== Haloferax volcanii inosine-5'-monophosphate cyclohydrolase, archaeal-type (purO) [HVO_0011] ==

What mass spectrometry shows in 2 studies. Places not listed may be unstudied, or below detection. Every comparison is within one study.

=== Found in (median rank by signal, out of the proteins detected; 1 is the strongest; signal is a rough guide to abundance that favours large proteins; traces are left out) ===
- cultured cells — no. 600 of 2200 (1 study)

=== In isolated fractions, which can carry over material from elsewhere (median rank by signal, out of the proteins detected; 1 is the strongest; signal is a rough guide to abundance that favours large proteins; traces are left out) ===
- cultured cells, soluble fraction — no. 200 of 2200 (1 study)
- cultured cells, membranes — no. 470 of 2200 (1 study)